== Proteins of the microbial community in urban river hyporheic sediment microcosms [1-281 of 1407] ==

Sediment from the hyporheic zone of an urban river, where river water and groundwater mix beneath the streambed, was incubated as microcosms. Some microcosms were spiked with TP233, a transformation product of the anti-diabetic drug sitagliptin, and others were left as controls; both are pooled here. Proteins were identified against genomes reconstructed from the community's own metagenome, so each entry is labelled by its genome bin rather than by a named species.

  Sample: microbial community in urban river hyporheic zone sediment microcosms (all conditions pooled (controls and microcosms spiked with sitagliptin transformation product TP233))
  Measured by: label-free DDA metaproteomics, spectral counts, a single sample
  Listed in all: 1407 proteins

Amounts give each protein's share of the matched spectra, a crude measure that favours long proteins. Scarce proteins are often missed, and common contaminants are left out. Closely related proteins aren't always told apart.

id,description,share (%)
85.bin.6.orig_00844,Chaperonin GroEL,1.5
82.bin.14.orig_00437,chaperonin GroEL,1.1
85.bin.6.orig_02337,hypothetical protein,0.99
82.bin.14.orig_01290,sulfoacetaldehyde acetyltransferase,0.93
85.bin.6.orig_01013,ATP synthase subunit beta,0.89
83.bin.4.permissive_00222,Anaerobic selenocysteine-containing dehydrogenase,0.88
83.bin.4.permissive_01140,chaperonin GroEL,0.88
85.bin.6.orig_01011,ATP synthase subunit alpha,0.78
86.bin.9.orig_00705,Aldose sugar dehydrogenase YliI,0.68
85.bin.6.orig_00930,Small ribosomal subunit protein bS1,0.68
83.bin.4.permissive_00221,Nitrate reductase beta subunit,0.67
86.bin.1.orig_00915,Basic-amino-acid specific porin OprD,0.6
85.bin.6.orig_01713,hypothetical protein,0.59
87.bin.7.orig_01488,F0F1 ATP synthase subunit beta,0.55
85.bin.6.orig_02726,DNA-directed RNA polymerase subunit beta',0.55
86.bin.1.orig_01044,catalase/peroxidase HPI,0.54
82.bin.12.strict_01064,hypothetical protein,0.54
87.bin.7.orig_03490,elongation factor Tu,0.53
87.bin.7.orig_03504,elongation factor G,0.52
85.bin.6.orig_02721,hypothetical protein,0.52
85.bin.6.orig_02646,Chaperone protein DnaK,0.49
85.bin.6.orig_01315,"PQQ-dependent dehydrogenase, methanol/ethanol family",0.48
86.bin.13.permissive_02595,elongation factor Tu,0.48
85.bin.6.orig_01344,hypothetical protein,0.47
82.bin.14.orig_01416,F0F1 ATP synthase subunit beta,0.45
87.bin.7.orig_01486,F0F1 ATP synthase subunit alpha,0.44
82.bin.14.orig_00337,hypothetical protein,0.43
87.bin.7.orig_00987,chaperonin GroEL,0.43
85.bin.6.orig_00564,Pyrophosphate--fructose 6-phosphate 1-phosphotransferase,0.43
82.bin.14.orig_00444,"Porin, Gram-negative type",0.42
83.bin.10.strict_04123,hypothetical protein,0.42
83.bin.4.permissive_00166,Plastocyanin-like domain-containing protein,0.41
82.bin.16.orig_02020,DUF1329 domain-containing protein,0.41
85.bin.6.orig_02043,Trigger factor,0.4
85.bin.6.orig_00584,Pyruvate carboxylase,0.36
87.bin.7.orig_03425,molecular chaperone DnaK,0.36
87.bin.7.orig_03500,DNA-directed RNA polymerase subunit beta,0.33
86.bin.1.orig_02322,"ABC-type amino acid transport/signal transduction system, periplasmic component/domain",0.32
82.bin.14.orig_00141,malate dehydrogenase,0.32
85.bin.6.orig_00008,hypothetical protein,0.32
85.bin.6.orig_00356,Glyceraldehyde-3-phosphate dehydrogenase,0.31
85.bin.6.orig_01297,putative cytochrome c oxidase subunit 2,0.31
85.bin.6.orig_02201,Transketolase,0.31
82.bin.16.orig_01694,Outer membrane porin OmpC/OmpF/PhoE,0.31
86.bin.1.orig_00731,polyribonucleotide nucleotidyltransferase,0.3
85.bin.6.orig_02200,Fructose-bisphosphate aldolase,0.3
85.bin.6.orig_02338,Large ribosomal subunit protein bL12,0.3
85.bin.6.orig_01706,Elongation factor Ts,0.29
82.bin.16.orig_02019,"Putative regulatory protein, LysR",0.29
83.bin.4.permissive_01519,molecular chaperone DnaK,0.29
85.bin.6.orig_02722,30S ribosomal protein S7,0.29
85.bin.6.orig_02081,D-3-phosphoglycerate dehydrogenase,0.29
87.bin.7.orig_03501,DNA-directed RNA polymerase subunit beta',0.28
85.bin.6.orig_00463,"PQQ-dependent dehydrogenase, methanol/ethanol family",0.28
85.bin.6.orig_02832,Transcription termination/antitermination protein NusA,0.28
82.bin.14.orig_00813,"ABC-type branched-chain amino acid transport system, periplasmic component",0.28
85.bin.6.orig_01705,Small ribosomal subunit protein uS2,0.28
86.bin.13.permissive_02609,hypothetical protein,0.27
85.bin.6.orig_02674,Translation initiation factor IF-2,0.27
87.bin.3.orig_00158,chaperonin GroEL,0.27
82.bin.14.orig_00115,putative sulfite reductase,0.26
87.bin.3.orig_01844,copper-containing nitrite reductase,0.26
86.bin.1.orig_04386,30S ribosomal protein S1,0.26
86.bin.1.orig_04635,trigger factor,0.26
85.bin.6.orig_01901,Glutamine synthetase,0.26
86.bin.1.orig_03487,Outer membrane protein OprF,0.26
85.bin.6.orig_02340,Large ribosomal subunit protein uL1,0.26
85.bin.6.orig_00117,2-hydroxy-3-oxopropionate reductase,0.25
82.bin.14.orig_01198,Acetyl-CoA acetyltransferase,0.24
86.bin.1.orig_03739,ADP-forming succinate--CoA ligase subunit beta,0.24
82.bin.14.orig_01197,"NAD(P)-dependent dehydrogenase, short-chain alcohol dehydrogenase family",0.24
85.bin.6.orig_01584,Enolase,0.24
82.bin.14.orig_00462,DNA-directed RNA polymerase subunit beta',0.23
85.bin.6.orig_00656,Ketol-acid reductoisomerase (NADP(+)),0.23
86.bin.1.orig_02533,"Ca2+-binding protein, RTX toxin-related",0.23
83.bin.10.strict_01963,FAD linked oxidase domain protein,0.23
85.bin.6.orig_02202,"Phosphoribulokinase, plasmid",0.23
82.bin.14.orig_00973,"pyruvate dehydrogenase (acetyl-transferring), homodimeric type",0.23
85.bin.6.orig_00371,Glutamate synthase (NADPH/NADH) large chain/glutamate synthase (Ferredoxin),0.23
87.bin.7.orig_00414,"ABC-type branched-chain amino acid transport system, periplasmic component",0.23
82.bin.14.orig_01633,phosphopyruvate hydratase,0.23
83.bin.4.permissive_00246,NADP-dependent isocitrate dehydrogenase,0.23
87.bin.3.orig_01184,type I glyceraldehyde-3-phosphate dehydrogenase,0.23
87.bin.7.orig_04579,Leucine-binding protein domain-containing protein,0.22
87.bin.3.orig_00900,F0F1 ATP synthase subunit alpha,0.22
82.bin.16.orig_03385,Outer membrane porin OmpC/OmpF/PhoE,0.21
86.bin.1.orig_03496,NAD-specific glutamate dehydrogenase,0.21
83.bin.4.permissive_00141,F0F1 ATP synthase subunit beta,0.21
85.bin.6.orig_01804,Cell surface protein,0.21
85.bin.6.orig_02038,ATP-dependent Clp protease ATP-binding subunit ClpX,0.21
82.bin.16.orig_00047,Ribulose bisphosphate carboxylase large chain,0.2
85.bin.6.orig_02697,PQQ-binding-like beta-propeller repeat protein,0.2
86.bin.1.orig_01971,"pyruvate dehydrogenase (acetyl-transferring), homodimeric type",0.2
83.bin.4.permissive_02061,DNA-directed RNA polymerase subunit beta,0.2
82.bin.14.orig_02784,DNA-directed RNA polymerase subunit beta,0.2
87.bin.7.orig_03067,Channel protein TolC,0.2
85.bin.6.orig_02341,Large ribosomal subunit protein uL11,0.2
82.bin.14.orig_02615,DUF1302 domain-containing protein,0.2
85.bin.6.orig_00002,hypothetical protein,0.2
82.bin.14.orig_02616,"Sigma E regulatory protein, MucB/RseB",0.2
85.bin.6.orig_02122,Beta-methylmalyl-CoA/L-malyl-CoA lyase,0.2
85.bin.6.orig_00934,glycogen phosphorylase,0.2
83.bin.9.orig_00179,Chaperonin GroEL,0.2
85.bin.6.orig_02404,Serine/threonine-protein kinase PknD,0.19
82.bin.14.orig_02359,Chaperone protein DnaK,0.19
85.bin.6.orig_02777,Small ribosomal subunit protein uS8,0.19
85.bin.6.orig_01701,Large ribosomal subunit protein bL19,0.19
82.bin.16.orig_02011,Methane monooxygenase,0.19
86.bin.1.orig_04538,ATP-dependent chaperone ClpB,0.19
85.bin.6.orig_02692,hypothetical protein,0.19
86.bin.1.orig_03740,succinate--CoA ligase subunit alpha,0.19
82.bin.14.orig_01281,ADP-forming succinate--CoA ligase subunit beta,0.18
85.bin.6.orig_01077,Catalase,0.18
85.bin.6.orig_02761,Large ribosomal subunit protein bL9,0.18
85.bin.6.orig_01213,Large ribosomal subunit protein bL25,0.18
85.bin.6.orig_01027,Large ribosomal subunit assembly factor BipA,0.18
85.bin.6.orig_02778,Large ribosomal subunit protein uL6,0.18
85.bin.6.orig_02064,hypothetical protein,0.18
85.bin.6.orig_02037,Lon protease,0.18
85.bin.6.orig_01311,ABC transporter substrate-binding protein,0.17
85.bin.6.orig_00357,Phosphoglycerate kinase,0.17
82.bin.16.orig_01213,Aldehyde:ferredoxin oxidoreductase,0.17
85.bin.6.orig_02317,Ferredoxin--NADP reductase,0.17
85.bin.6.orig_01421,S-adenosylmethionine synthase,0.17
86.bin.1.orig_04145,"ABC-type glycerol-3-phosphate transport system, periplasmic component",0.17
83.bin.4.permissive_00187,"Cytochrome c, mono- and diheme variants",0.17
85.bin.6.orig_02339,Large ribosomal subunit protein uL10,0.17
87.bin.7.orig_03935,molecular chaperone HtpG,0.17
85.bin.6.orig_02799,hypothetical protein,0.17
82.bin.14.orig_02202,ketol-acid reductoisomerase,0.17
86.bin.9.orig_00708,"PQQ-dependent dehydrogenase, methanol/ethanol family",0.17
82.bin.14.orig_01190,30S ribosomal protein S1,0.17
85.bin.6.orig_00843,Co-chaperonin GroES,0.16
85.bin.6.orig_01212,Protein translocase subunit SecA,0.16
86.bin.1.orig_04753,arginine deiminase,0.16
82.bin.14.orig_01414,F0F1 ATP synthase subunit alpha,0.16
82.bin.14.orig_01115,polyribonucleotide nucleotidyltransferase,0.16
85.bin.6.orig_00048,putative peptidyl-prolyl cis-trans isomerase,0.16
85.bin.6.orig_02307,Phosphomannomutase,0.16
85.bin.6.orig_00007,hypothetical protein,0.16
85.bin.6.orig_01692,Beta sliding clamp,0.16
85.bin.6.orig_00025,hypothetical protein,0.16
87.bin.7.orig_02313,Large adhesive protein,0.16
82.bin.14.orig_01669,Malate synthase G,0.16
85.bin.6.orig_01195,"PQQ-dependent dehydrogenase, methanol/ethanol family",0.16
85.bin.6.orig_01430,Adenosylhomocysteinase,0.16
85.bin.6.orig_01346,"2,3,4,5-tetrahydropyridine-2,6-dicarboxylate N-succinyltransferase",0.16
85.bin.6.orig_02785,Small ribosomal subunit protein uS13,0.15
82.bin.14.orig_01484,50S ribosomal protein L5,0.15
85.bin.6.orig_01389,hypothetical protein,0.15
87.bin.3.orig_00898,F0F1 ATP synthase subunit beta,0.15
83.bin.4.permissive_00245,aconitate hydratase,0.15
83.bin.4.permissive_00201,"Putative Nitrate reductase, gamma subunit",0.15
82.bin.14.orig_01532,acetate--CoA ligase,0.15
86.bin.1.orig_03738,dihydrolipoyl dehydrogenase,0.15
83.bin.4.permissive_00171,Rhamnogalacturonan lyase domain-containing protein,0.15
84.bin.15.strict_00650,transcription termination factor Rho,0.14
82.bin.14.orig_01845,Porin domain-containing protein,0.14
82.bin.14.orig_01839,2-hydroxy-3-oxopropionate reductase,0.14
85.bin.6.orig_00530,Serine hydroxymethyltransferase,0.14
82.bin.16.orig_02009,Propane monoxygenase hydroxylase small subunit,0.14
79.bin.2.orig_00139,sodium-translocating pyrophosphatase,0.14
85.bin.6.orig_02547,"Oligoendopeptidase F, plasmid",0.14
82.bin.14.orig_01546,isocitrate lyase,0.14
85.bin.6.orig_00026,Protein HflK,0.14
85.bin.6.orig_02080,phosphoserine transaminase,0.14
82.bin.12.strict_00968,cytochrome c oxidase subunit II,0.14
85.bin.6.orig_00557,Small ribosomal subunit protein uS4,0.14
87.bin.7.orig_03346,"ABC-type amino acid transport/signal transduction system, periplasmic component/domain",0.14
87.bin.3.orig_00968,elongation factor G,0.14
83.bin.4.permissive_00690,DUF5666 domain-containing protein,0.14
87.bin.7.orig_03495,50S ribosomal protein L1,0.14
87.bin.7.orig_03507,50S ribosomal protein L3,0.14
85.bin.6.orig_01092,Aspartate--tRNA(Asp/Asn) ligase,0.14
82.bin.16.orig_00660,"ABC-type branched-chain amino acid transport system, periplasmic component",0.14
85.bin.6.orig_01397,Protein RecA,0.14
85.bin.6.orig_02517,MoxR-like ATPase,0.14
86.bin.7.orig_01296,"Cytochrome c, mono- and diheme variants",0.14
83.bin.11.orig_00412,methane monooxygenase/ammonia monooxygenase subunit B,0.14
86.bin.1.orig_02407,DNA-directed RNA polymerase subunit alpha,0.13
87.bin.7.orig_01929,Outer membrane lipoprotein-sorting protein,0.13
86.bin.1.orig_04020,glutamate--ammonia ligase,0.13
85.bin.6.orig_00369,Glutamate synthase,0.13
82.bin.16.orig_01072,60 kDa chaperonin,0.13
85.bin.6.orig_02623,ATP-dependent protease ATPase subunit HslU,0.13
85.bin.6.orig_01065,hypothetical protein,0.13
82.bin.14.orig_02699,50S ribosomal protein L4,0.13
82.bin.14.orig_00996,30S ribosomal protein S2,0.13
82.bin.14.orig_02787,50S ribosomal protein L1,0.13
83.bin.4.permissive_02062,50S ribosomal protein L10,0.13
86.bin.1.orig_04516,Glycoprotein gp2,0.13
82.bin.14.orig_00138,bifunctional aconitate hydratase 2/2-methylisocitrate dehydratase,0.13
85.bin.6.orig_00832,hypothetical protein,0.13
85.bin.6.orig_01852,Single-stranded DNA-binding protein,0.13
87.bin.7.orig_04403,phosphoenolpyruvate synthase,0.13
85.bin.6.orig_00407,Pyruvate kinase,0.13
85.bin.6.orig_02489,Protein CbbX,0.13
85.bin.6.orig_01211,hypothetical protein,0.13
86.bin.9.orig_00548,hypothetical protein,0.13
85.bin.6.orig_02087,Adenylosuccinate synthetase,0.12
82.bin.14.orig_01982,type I glutamate--ammonia ligase,0.12
85.bin.6.orig_01069,putative cytosol aminopeptidase,0.12
85.bin.6.orig_00624,Peroxiredoxin OsmC,0.12
85.bin.6.orig_02573,Carbamoyl-phosphate synthase large chain,0.12
86.bin.1.orig_00006,Spermidine/putrescine-binding periplasmic protein,0.12
86.bin.1.orig_00311,Heme utilization protein,0.12
82.bin.16.orig_02007,Chaperonin GroEL (HSP60 family),0.12
82.bin.14.orig_01837,pyruvate kinase,0.12
82.bin.14.orig_01482,50S ribosomal protein L14,0.12
86.bin.1.orig_02417,50S ribosomal protein L6,0.12
85.bin.6.orig_01310,Protein-export protein SecB,0.12
85.bin.6.orig_00722,Aspartate-semialdehyde dehydrogenase,0.12
86.bin.1.orig_03252,Serine/threonine protein kinase,0.12
84.bin.6.permissive_00519,elongation factor Tu,0.12
86.bin.1.orig_00764,ketol-acid reductoisomerase,0.12
85.bin.6.orig_01747,Protein translocase subunit SecD,0.12
82.bin.14.orig_01617,NADP-specific glutamate dehydrogenase,0.12
82.bin.14.orig_01887,beta-ketothiolase BktB,0.11
79.bin.2.orig_02576,chaperonin GroEL,0.11
83.bin.4.permissive_01408,Peroxiredoxin,0.11
82.bin.14.orig_02420,Dihydrolipoyllysine-residue succinyltransferase component of 2-oxoglutarate dehydrogenase complex,0.11
83.bin.4.permissive_00139,F0F1 ATP synthase subunit alpha,0.11
87.bin.3.orig_00033,porin,0.11
87.bin.7.orig_03503,30S ribosomal protein S7,0.11
85.bin.6.orig_00029,2-isopropylmalate synthase,0.11
86.bin.1.orig_04559,ribonuclease E,0.11
82.bin.2.orig_03107,F0F1 ATP synthase subunit alpha,0.11
79.bin.2.orig_01754,chaperonin GroEL,0.11
85.bin.6.orig_02154,Peptidoglycan-associated lipoprotein,0.11
86.bin.1.orig_02558,30S ribosomal protein S2,0.11
83.bin.4.permissive_00771,Elongation factor Tu,0.11
86.bin.1.orig_02334,Acyl-CoA reductase or other NAD-dependent aldehyde dehydrogenase,0.11
85.bin.6.orig_01350,Serine/threonine-protein kinase PknD,0.11
82.bin.16.orig_03915,F0F1 ATP synthase subunit beta,0.11
82.bin.16.orig_03596,"TRAP-type mannitol/chloroaromatic compound transport system, periplasmic component",0.11
86.bin.1.orig_00212,F0F1 ATP synthase subunit B,0.11
82.bin.14.orig_00148,citrate synthase,0.11
86.bin.1.orig_04515,RapA2 cadherin-like domain-containing protein,0.11
86.bin.1.orig_01902,"ABC-type amino acid transport/signal transduction system, periplasmic component/domain",0.11
86.bin.1.orig_00714,carbamoyl-phosphate synthase large subunit,0.1
83.bin.4.permissive_00244,Citrate synthase,0.1
85.bin.6.orig_02436,Inosine-5'-monophosphate dehydrogenase,0.1
81.bin.4.orig_00060,Porin,0.1
84.bin.14.orig_00718,transcription termination factor Rho,0.1
87.bin.7.orig_02536,ABC transporter substrate-binding protein,0.099
85.bin.6.orig_01832,Leucine-binding protein domain-containing protein,0.099
85.bin.6.orig_00249,Septum site-determining protein MinD,0.099
82.bin.16.orig_03760,Anaerobic selenocysteine-containing dehydrogenase,0.099
85.bin.6.orig_00400,NAD(P) transhydrogenase subunit alpha part 1,0.099
83.bin.11.orig_00395,Copper-containing nitrite reductase,0.099
82.bin.14.orig_01780,"Amino acid/amide ABC transporter substrate-binding protein, HAAT family",0.099
83.bin.4.permissive_00185,Cytochrome c domain-containing protein,0.099
82.bin.14.orig_01496,DNA-directed RNA polymerase subunit alpha,0.099
82.bin.14.orig_01280,succinate--CoA ligase subunit alpha,0.099
82.bin.16.orig_00844,Outer membrane protein OmpA and related peptidoglycan-associated (lipo)proteins,0.099
87.bin.7.orig_03996,50S ribosomal protein L19,0.099
87.bin.7.orig_03270,translation elongation factor Ts,0.099
86.bin.1.orig_01970,dihydrolipoyllysine-residue acetyltransferase,0.099
82.bin.14.orig_02694,Small ribosomal subunit protein uS3,0.099
84.bin.1.strict_00369,DNA-directed RNA polymerase subunit alpha,0.095
82.bin.12.strict_00224,DNA-directed RNA polymerase subunit beta,0.095
85.bin.6.orig_00749,Daunorubicin/doxorubicin resistance ATP-binding protein DrrA,0.095
82.bin.14.orig_01487,Large ribosomal subunit protein uL6,0.095
87.bin.7.orig_03453,acetate--CoA ligase,0.095
87.bin.3.orig_00944,sodium-translocating pyrophosphatase,0.095
85.bin.6.orig_02780,Small ribosomal subunit protein uS5,0.095
85.bin.6.orig_00815,Bacterioferritin,0.095
82.bin.14.orig_02701,30S ribosomal protein S10,0.095
87.bin.7.orig_04598,Outer membrane protein OmpA and related peptidoglycan-associated (lipo)proteins,0.095
85.bin.6.orig_01303,hypothetical protein,0.095
85.bin.2.strict_02388,hypothetical protein,0.095
87.bin.7.orig_02141,Multicopper oxidase,0.095
82.bin.16.orig_02774,ketol-acid reductoisomerase,0.092
85.bin.6.orig_01207,Inorganic pyrophosphatase,0.092
85.bin.6.orig_01666,Carboxy-terminal-processing protease,0.092
82.bin.14.orig_00886,hypothetical protein,0.092
85.bin.6.orig_00629,Dihydroxy-acid dehydratase 2,0.092
87.bin.7.orig_02398,Outer-membrane porin E,0.092
85.bin.6.orig_00566,Phosphoribosylaminoimidazole-succinocarboxamide synthase 1,0.092
82.bin.14.orig_00491,molecular chaperone HtpG,0.092
85.bin.6.orig_02899,Small ribosomal subunit protein uS3,0.088

Chaperonin GroEL, ATP synthase subunits, elongation factors Tu and G, and ribosomal proteins from several genome bins rank near the top, as expected for an active bacterial community, and one bin (85.bin.6) supplies many of the most abundant entries. Respiratory and catabolic enzymes also stand out, including a nitrate reductase beta subunit encoded next to an anaerobic selenocysteine-containing dehydrogenase in the same bin, a PQQ-dependent methanol/ethanol dehydrogenase and sulfoacetaldehyde acetyltransferase. Many abundant entries are annotated only as hypothetical proteins.